== Mus musculus Transcription cofactor vestigial-like protein 3 (Vgll3) ==

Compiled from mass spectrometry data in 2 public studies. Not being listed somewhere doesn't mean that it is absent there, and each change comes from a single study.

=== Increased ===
• low arginine vs normal arginine medium, both with DMSO, in mouse MBEC4 brain microvascular endothelial cells: 2.7-fold (n=3)

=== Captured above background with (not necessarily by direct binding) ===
• VGLL3-Flag pull-down vs empty vector control, proliferating myoblasts, in anti-FLAG pull-downs from proliferating mouse C2C12 myoblasts transduced with retrovirus: 310-fold (n=3)
• VGLL3-Flag pull-down vs empty vector control, differentiated myotubes, in anti-FLAG pull-downs from mouse C2C12 myotubes differentiated for 72 h and transduced with retrovirus: quantified only in Myotube VGLL3 (n=3)